PP_2103 – Uncharacterized protein in Pseudomonas putida [Q88L32]

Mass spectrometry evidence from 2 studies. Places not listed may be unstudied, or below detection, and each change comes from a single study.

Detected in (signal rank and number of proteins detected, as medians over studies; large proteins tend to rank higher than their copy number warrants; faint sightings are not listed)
  cultured cells [no. 1600 of 3700 (1 study)]

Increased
  acetate vs glucose as carbon source [Pseudomonas putida KT2440 wild-type strain cultures]: quantified only in WT acetate (n=3)
  0.5 uM PQQ vs DMSO, start-phase culture [Pseudomonas putida KT2440 cells]: 1.7x (n=4)